== Paenarthrobacter ilicis strain 6C cells grown on xanthan versus glucose at the third growth stage (rows 1–138 of 276) ==

Paenarthrobacter ilicis strain 6C degrades xanthan gum using enzymes and transporters encoded in a xanthan utilization region on its plasmid. The comparison is between cell pellets from M9 minimal medium cultures given 0.3% xanthan or 0.3% glucose as the sole carbon source, both taken at the third of four growth stages defined by optical density.

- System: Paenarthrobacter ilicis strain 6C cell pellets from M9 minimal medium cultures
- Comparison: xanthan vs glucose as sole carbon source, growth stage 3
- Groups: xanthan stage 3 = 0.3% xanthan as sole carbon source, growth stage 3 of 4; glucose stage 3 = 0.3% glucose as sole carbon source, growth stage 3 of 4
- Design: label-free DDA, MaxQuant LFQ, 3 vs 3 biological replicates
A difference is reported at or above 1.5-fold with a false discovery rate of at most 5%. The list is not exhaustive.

Of 1470 proteins compared, 164 were higher and 112 lower in “xanthan stage 3” than in “glucose stage 3”.

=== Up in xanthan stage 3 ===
glycoside hydrolase family 3 protein (pPANIL_6C_prot_GMCHHGAN_003847_3771[locu): 2800×, 3/3 agree, q=7e-05; extracellular solute-binding protein (pPANIL_6C_prot_GMCHHGAN_003850_3774[locu): 130×, 3/3 agree, q=2e-05; sugar phosphate isomerase/epimerase family protein (chromosome_prot_GMCHHGAN_003318_3249[loc): 120×, 3/3 agree, q=0.0002; dihydrodipicolinate synthase family protein (chromosome_prot_GMCHHGAN_003317_3248[loc): 36×, 3/3 agree, q=0.007; Gfo/Idh/MocA family oxidoreductase (chromosome_prot_GMCHHGAN_003316_3247[loc): 36×, 3/3 agree, q=7e-05; zinc-dependent alcohol dehydrogenase (chromosome_prot_GMCHHGAN_000954_929[locu): 35×, 3/3 agree, q=0.02; glucose 1-dehydrogenase (chromosome_prot_GMCHHGAN_000781_757[locu): 28×, 3/3 agree, q=0.006; FAD-dependent oxidoreductase (pPANIL_6C_prot_GMCHHGAN_003843_3767[locu): 23×, 3/3 agree, q=0.0005; DUF2945 domain-containing protein (chromosome_prot_GMCHHGAN_001780_1737[loc): 21×, 3/3 agree, q=0.003; SRPBCC domain-containing protein (chromosome_prot_GMCHHGAN_000621_606[locu): 20×, 3/3 agree, q=0.05; extracellular solute-binding protein (pPANIL_6C_prot_GMCHHGAN_003842_3766[locu): 17×, 3/3 agree, q=0.007; CsbD family protein (chromosome_prot_GMCHHGAN_000144_135[locu): 16×, 3/3 agree, q=0.03; sugar phosphate isomerase/epimerase family protein (chromosome_prot_GMCHHGAN_003313_3244[loc): 15×, 3/3 agree, q=0.004; dihydrofolate reductase family protein (chromosome_prot_GMCHHGAN_002824_2757[loc): 14×, 3/3 agree, q=0.04; formaldehyde dehydrogenase, glutathione-independent (fdhA): 11×, 3/3 agree, q=0.003; VOC family protein (chromosome_prot_GMCHHGAN_001964_1920[loc): 9.9×, 3/3 agree, q=0.03; hypothetical protein (chromosome_prot_GMCHHGAN_000318_308[locu): 9.7×, 3/3 agree, q=0.03; hypothetical protein (chromosome_prot_GMCHHGAN_003101_3033[loc): 9.1×, 3/3 agree, q=0.03; aldo/keto reductase (chromosome_prot_GMCHHGAN_000188_178[locu): 8.3×, 3/3 agree, q=0.003; flavodoxin family protein (chromosome_prot_GMCHHGAN_002715_2652[loc): 8.1×, 3/3 agree, q=0.03; MIP/aquaporin family protein (chromosome_prot_GMCHHGAN_002008_1964[loc): 7.8×, 3/3 agree, q=0.006; substrate-binding domain-containing protein (pPANIL_6C_prot_GMCHHGAN_003853_3777[locu): 7.8×, 3/3 agree, q=0.001; pyridoxamine 5-phosphate oxidase family protein (chromosome_prot_GMCHHGAN_001795_1752[loc): 7.7×, 3/3 agree, q=0.009; HAD family hydrolase (chromosome_prot_GMCHHGAN_003579_3504[loc): 7.4×, 3/3 agree, q=0.007; hypothetical protein (chromosome_prot_GMCHHGAN_001518_1484[loc): 7.3×, 3/3 agree, q=0.02; hypothetical protein (chromosome_prot_GMCHHGAN_003221_3153[loc): 7.1×, 3/3 agree, q=0.01; PHP domain-containing protein (chromosome_prot_GMCHHGAN_001304_1274[loc): 5.9×, 3/3 agree, q=0.03.
VOC family protein (chromosome_prot_GMCHHGAN_002932_2865[loc): 5.8×, 3/3 agree, q=0.04; AAA family ATPase (chromosome_prot_GMCHHGAN_001143_1117[loc): 5.7×, 3/3 agree, q=0.02; DUF885 domain-containing protein (chromosome_prot_GMCHHGAN_001205_1178[loc): 5.5×, 3/3 agree, q=0.003; glucose-1-phosphate thymidylyltransferase RfbA (rfbA): 5.4×, 3/3 agree, q=0.05; dihydrofolate reductase family protein (chromosome_prot_GMCHHGAN_000074_71[locus): 5.3×, 3/3 agree, q=0.003; WD40/YVTN/BNR-like repeat-containing protein (chromosome_prot_GMCHHGAN_003611_3536[loc): 5.3×, 3/3 agree, q=0.04; DUF2630 family protein (chromosome_prot_GMCHHGAN_000070_67[locus): 5.2×, 3/3 agree, q=0.03; dihydroxyacetone kinase subunit DhaL (dhaL): 4.8×, 3/3 agree, q=0.03; Rho termination factor N-terminal domain-containing protein (chromosome_prot_GMCHHGAN_000272_262[locu): 4.7×, 3/3 agree, q=0.003; alpha/beta fold hydrolase (chromosome_prot_GMCHHGAN_003519_3444[loc): 4.7×, 3/3 agree, q=0.02; sugar phosphate isomerase/epimerase family protein (chromosome_prot_GMCHHGAN_000464_451[locu): 4.7×, 3/3 agree, q=0.007; O-acetyl-ADP-ribose deacetylase (chromosome_prot_GMCHHGAN_000646_631[locu): 4.5×, 3/3 agree, q=0.02; glycerol kinase GlpK (glpK): 4.4×, 3/3 agree, q=0.03; aldo/keto reductase (chromosome_prot_GMCHHGAN_000189_179[locu): 4.4×, 3/3 agree, q=0.02; VOC family protein (chromosome_prot_GMCHHGAN_000285_275[locu): 4.3×, 3/3 agree, q=0.009; aldo/keto reductase (chromosome_prot_GMCHHGAN_003179_3111[loc): 4.2×, 3/3 agree, q=0.02; type 1 glutamine amidotransferase domain-containing protein (chromosome_prot_GMCHHGAN_000075_72[locus): 4.1×, 3/3 agree, q=0.01; VOC family protein (chromosome_prot_GMCHHGAN_003630_3555[loc): 4.1×, 3/3 agree, q=0.02; DUF2277 domain-containing protein (chromosome_prot_GMCHHGAN_003634_3559[loc): 4.1×, 3/3 agree, q=0.005; hypothetical protein (chromosome_prot_GMCHHGAN_002247_2193[loc): 3.8×, 3/3 agree, q=0.02; 4-hydroxybenzoate 3-monooxygenase (chromosome_prot_GMCHHGAN_003548_3473[loc): 3.8×, 3/3 agree, q=0.02; gamma-aminobutyraldehyde dehydrogenase (chromosome_prot_GMCHHGAN_002816_2749[loc): 3.6×, 3/3 agree, q=0.02; hypothetical protein (chromosome_prot_GMCHHGAN_002848_2781[loc): 3.6×, 3/3 agree, q=0.009; ABC transporter ATP-binding protein (chromosome_prot_GMCHHGAN_000768_745[locu): 3.4×, 3/3 agree, q=0.003; CU044_2847 family protein (chromosome_prot_GMCHHGAN_002758_2694[loc): 3.4×, 3/3 agree, q=0.03; 1-deoxy-D-xylulose-5-phosphate reductoisomerase (dxr): 3.4×, 3/3 agree, q=0.003; 1-phosphofructokinase family hexose kinase (chromosome_prot_GMCHHGAN_000279_269[locu): 3.3×, 3/3 agree, q=0.02.
LacI family DNA-binding transcriptional regulator (chromosome_prot_GMCHHGAN_003315_3246[loc): 3.3×, 3/3 agree, q=0.007; SDR family NAD(P)-dependent oxidoreductase (chromosome_prot_GMCHHGAN_000631_616[locu): 3×, 3/3 agree, q=0.04; DUF4287 domain-containing protein (chromosome_prot_GMCHHGAN_000284_274[locu): 3×, 3/3 agree, q=0.009; integration host factor, actinobacterial type (mihF): 3×, 3/3 agree, q=0.05; DNA starvation/stationary phase protection protein (chromosome_prot_GMCHHGAN_000275_265[locu): 3×, 3/3 agree, q=0.02; VOC family protein (chromosome_prot_GMCHHGAN_000147_138[locu): 2.9×, 3/3 agree, q=0.01.

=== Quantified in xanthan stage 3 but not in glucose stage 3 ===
ABC transporter substrate-binding protein (chromosome_prot_GMCHHGAN_002961_2894[loc): 3/3 replicates; DUF3618 domain-containing protein (chromosome_prot_GMCHHGAN_000099_96[locus): 3/3 replicates; carbohydrate ABC transporter permease (pPANIL_6C_prot_GMCHHGAN_003849_3773[locu): 3/3 replicates; hypothetical protein (chromosome_prot_GMCHHGAN_000097_94[locus): 3/3 replicates; carbohydrate ABC transporter permease (pPANIL_6C_prot_GMCHHGAN_003848_3772[locu): 3/3 replicates; glycoside hydrolase family 9 protein (pPANIL_6C_prot_GMCHHGAN_003852_3776[locu): 3/3 replicates; hydroxyacid dehydrogenase (pPANIL_6C_prot_GMCHHGAN_003851_3775[locu): 3/3 replicates; GAF and ANTAR domain-containing protein (chromosome_prot_GMCHHGAN_001774_1731[loc): 3/3 replicates; ThuA domain-containing protein (pPANIL_6C_prot_GMCHHGAN_003854_3778[locu): 3/3 replicates; SRPBCC family protein (chromosome_prot_GMCHHGAN_003100_3032[loc): 3/3 replicates; hypothetical protein (chromosome_prot_GMCHHGAN_000956_931[locu): 3/3 replicates; DapH/DapD/GlmU-related protein (chromosome_prot_GMCHHGAN_001801_1758[loc): 3/3 replicates; dihydrofolate reductase family protein (chromosome_prot_GMCHHGAN_001825_1782[loc): 3/3 replicates; ABC transporter substrate-binding protein (chromosome_prot_GMCHHGAN_000460_447[locu): 3/3 replicates; Gfo/Idh/MocA family oxidoreductase (chromosome_prot_GMCHHGAN_003476_3401[loc): 3/3 replicates; SDR family NAD(P)-dependent oxidoreductase (chromosome_prot_GMCHHGAN_002562_2501[loc): 3/3 replicates; glutamate--cysteine ligase (chromosome_prot_GMCHHGAN_000283_273[locu): 3/3 replicates; replication-associated recombination protein A (chromosome_prot_GMCHHGAN_002041_1997[loc): 3/3 replicates.

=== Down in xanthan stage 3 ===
D-serine/D-alanine/glycine transporter (cycA): 15×, 2/2 agree, q=0.03; iron uptake system protein EfeO (efeO): 13×, 2/2 agree, q=0.02; DUF1852 domain-containing protein (chromosome_prot_GMCHHGAN_001719_1676[loc): 9.8×, 3/3 agree, q=0.03; malonic semialdehyde reductase (chromosome_prot_GMCHHGAN_000077_74[locus): 8.8×, 3/3 agree, q=0.02; NADP-specific glutamate dehydrogenase (gdhA): 8.1×, 3/3 agree, q=0.04; zinc ABC transporter substrate-binding protein (chromosome_prot_GMCHHGAN_002365_2307[loc): 7.8×, 3/3 agree, q=0.01; dicarboxylate/amino acid:cation symporter (chromosome_prot_GMCHHGAN_001204_1177[loc): 7.6×, 3/3 agree, q=0.02; LysM peptidoglycan-binding domain-containing protein (chromosome_prot_GMCHHGAN_001477_1443[loc): 6.7×, 3/3 agree, q=0.02; hypothetical protein (chromosome_prot_GMCHHGAN_002893_2826[loc): 5.6×, 3/3 agree, q=0.03; hypothetical protein (pPANIL_6C_prot_GMCHHGAN_003759_3683[locu): 5.2×, 3/3 agree, q=0.01; Asp23/Gls24 family envelope stress response protein (chromosome_prot_GMCHHGAN_003528_3453[loc): 5×, 3/3 agree, q=0.02; S8 family serine peptidase (chromosome_prot_GMCHHGAN_000548_535[locu): 4.5×, 3/3 agree, q=0.03; ATP-binding protein (chromosome_prot_GMCHHGAN_003388_3313[loc): 4.1×, 3/3 agree, q=0.006; hypothetical protein (chromosome_prot_GMCHHGAN_000890_866[locu): 4.1×, 2/2 agree, q=0.02; winged helix-turn-helix domain-containing protein (chromosome_prot_GMCHHGAN_000679_663[locu): 4×, 3/3 agree, q=0.02; YceI family protein (chromosome_prot_GMCHHGAN_002943_2876[loc): 3.9×, 3/3 agree, q=0.04; helix-turn-helix transcriptional regulator (chromosome_prot_GMCHHGAN_001869_1826[loc): 3.8×, 3/3 agree, q=0.007; trehalase-like domain-containing protein (chromosome_prot_GMCHHGAN_003339_3270[loc): 3.8×, 2/2 agree, q=0.03; multiple monosaccharide ABC transporter ATP-binding protein (mmsA): 3.5×, 3/3 agree, q=0.03; YcnI family protein (chromosome_prot_GMCHHGAN_000664_649[locu): 3.5×, 3/3 agree, q=0.01; CsbD family protein (chromosome_prot_GMCHHGAN_003533_3458[loc): 3.5×, 3/3 agree, q=0.009; hydroxypyruvate isomerase family protein (chromosome_prot_GMCHHGAN_003138_3070[loc): 3.4×, 3/3 agree, q=0.03; 50S ribosomal protein L36 (rpmJ): 3.3×, 3/3 agree, q=0.006; 3-isopropylmalate dehydrogenase (chromosome_prot_GMCHHGAN_002233_2179[loc): 3.3×, 3/3 agree, q=0.01; hypothetical protein (chromosome_prot_GMCHHGAN_003087_3019[loc): 3.3×, 2/2 agree, q=0.03; 3-isopropylmalate dehydratase large subunit (leuC): 3.2×, 3/3 agree, q=0.03; M16 family metallopeptidase (chromosome_prot_GMCHHGAN_001356_1326[loc): 3.2×, 3/3 agree, q=0.008; DNA helicase PcrA (pcrA): 3.2×, 2/2 agree, q=0.03.
hypothetical protein (chromosome_prot_GMCHHGAN_000891_867[locu): 3.2×, 3/3 agree, q=0.04; ATP-binding domain-containing protein (chromosome_prot_GMCHHGAN_001427_1397[loc): 3.1×, 3/3 agree, q=0.03; 2-hydroxy-3-oxopropionate reductase (chromosome_prot_GMCHHGAN_003139_3071[loc): 3.1×, 3/3 agree, q=0.02; 50S ribosomal protein L2 (rplB): 3×, 3/3 agree, q=0.02; zinc metallochaperone AztD (aztD): 2.9×, 2/2 agree, q=0.02; 30S ribosomal protein S13 (rpsM): 2.8×, 3/3 agree, q=0.01; cell division ATP-binding protein FtsE (ftsE): 2.7×, 2/2 agree, q=0.03; carboxylating nicotinate-nucleotide diphosphorylase (nadC): 2.7×, 3/3 agree, q=0.02; UDP-N-acetyl-D-mannosamine dehydrogenase (wecC): 2.7×, 3/3 agree, q=0.03; 30S ribosomal protein S5 (rpsE): 2.6×, 3/3 agree, q=0.03; 30S ribosomal protein S4 (rpsD): 2.6×, 3/3 agree, q=0.03; GNAT family N-acetyltransferase (chromosome_prot_GMCHHGAN_000232_222[locu): 2.6×, 2/2 agree, q=0.03; iron-siderophore ABC transporter substrate-binding protein (chromosome_prot_GMCHHGAN_003386_3311[loc): 2.6×, 3/3 agree, q=0.01; NADP-dependent oxidoreductase (chromosome_prot_GMCHHGAN_001069_1044[loc): 2.6×, 3/3 agree, q=0.02; transcription termination factor Rho (rho): 2.6×, 3/3 agree, q=0.03; tRNA 2-thiouridine(34) synthase MnmA (mnmA): 2.6×, 3/3 agree, q=0.03; flavin reductase family protein (chromosome_prot_GMCHHGAN_001717_1674[loc): 2.6×, 3/3 agree, q=0.02; aspartate kinase (chromosome_prot_GMCHHGAN_000559_546[locu): 2.6×, 3/3 agree, q=0.02; iron ABC transporter substrate-binding protein (chromosome_prot_GMCHHGAN_000629_614[locu): 2.5×, 3/3 agree, q=0.02; 50S ribosomal protein L18 (rplR): 2.5×, 3/3 agree, q=0.03; 50S ribosomal protein L34 (rpmH): 2.5×, 3/3 agree, q=0.04; ABC transporter permease (chromosome_prot_GMCHHGAN_002553_2492[loc): 2.4×, 3/3 agree, q=0.04; threonine synthase (thrC): 2.4×, 3/3 agree, q=0.009; FtsX-like permease family protein (chromosome_prot_GMCHHGAN_002240_2186[loc): 2.4×, 3/3 agree, q=0.04; 50S ribosomal protein L23 (rplW): 2.4×, 3/3 agree, q=0.02; geranylgeranyl reductase family protein (chromosome_prot_GMCHHGAN_002838_2771[loc): 2.4×, 3/3 agree, q=0.03; substrate-binding domain-containing protein (chromosome_prot_GMCHHGAN_001031_1006[loc): 2.4×, 3/3 agree, q=0.02; ankyrin repeat domain-containing protein (chromosome_prot_GMCHHGAN_002713_2650[loc): 2.3×, 3/3 agree, q=0.03.
LCP family protein (chromosome_prot_GMCHHGAN_002883_2816[loc): 2.3×, 3/3 agree, q=0.03; deoxyribose-phosphate aldolase (chromosome_prot_GMCHHGAN_000914_889[locu): 2.3×, 3/3 agree, q=0.02; 30S ribosomal protein S8 (rpsH): 2.2×, 3/3 agree, q=0.02; 30S ribosomal protein S6 (rpsF): 2.2×, 3/3 agree, q=0.02.

Plasmid-encoded xanthan utilization proteins are among the largest increases on xanthan: a glycoside hydrolase family 3 protein, an extracellular solute-binding protein and an FAD-dependent oxidoreductase are strongly raised, and a glycoside hydrolase family 9 protein and two carbohydrate ABC transporter permeases are detected only in xanthan-grown cells. A chromosomal cluster of sugar phosphate isomerases/epimerases, a Gfo/Idh/MocA oxidoreductase and a dihydrodipicolinate synthase family protein rises alongside them. Ribosomal proteins are generally lower on xanthan, so the slower growth on this substrate probably accounts for part of the difference.